PC 37:7

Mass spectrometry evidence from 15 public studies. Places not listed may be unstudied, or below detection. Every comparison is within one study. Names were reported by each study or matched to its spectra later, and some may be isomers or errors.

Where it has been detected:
* blood plasma (Homo sapiens): 2 studies
* blood serum (Homo sapiens): 2 studies
* basal ganglia (Mus musculus): 2 studies
* cerebellum (Mus musculus): 2 studies
* cerebral cortex (Mus musculus): 2 studies
* hippocampus (Mus musculus): 2 studies
* hypothalamus (Mus musculus): 2 studies
* midbrain (Mus musculus): 2 studies
* olfactory bulb (Mus musculus): 2 studies
* whole body (Haemonchus contortus): 1 study
* subcutaneous adipose tissue (Homo sapiens): 1 study
* 22Rv1 cells (Homo sapiens): 1 study
* brain (Mesocricetus auratus): 1 study
* ear skin (Mus musculus): 1 study
* skeletal muscle (Mus musculus): 1 study
* kidney (Mus musculus): 1 study
* medulla (Mus musculus): 1 study
* pons (Mus musculus): 1 study
* thalamus (Mus musculus): 1 study
* lung (Mus musculus): 1 study
* lung (Mus musculus with Mycobacterium tuberculosis): 1 study
* blood plasma (Rattus norvegicus): 1 study
* supraspinatus muscle (Rattus norvegicus): 1 study

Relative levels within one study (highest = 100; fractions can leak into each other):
* Mus musculus: olfactory bulb 100, hippocampus 51, cerebral cortex 44, cerebellum 25, down to thalamus 1

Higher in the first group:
* 12 weeks after Mycobacterium tuberculosis infection vs uninfected [lung of adult female BALB/c mice]: 1.8× (n=5)

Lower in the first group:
* 10 days after rotator cuff tear vs before tear [left supraspinatus muscle of rats]: 2.5× (n=5)
* 30 days after rotator cuff tear vs before tear [left supraspinatus muscle of rats]: 2.3× (n=5)

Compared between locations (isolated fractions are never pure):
* cerebellum vs cerebral cortex [brain regions of 92-week-old wild-type C57BL/6N mice]: 2.2× lower (n=16)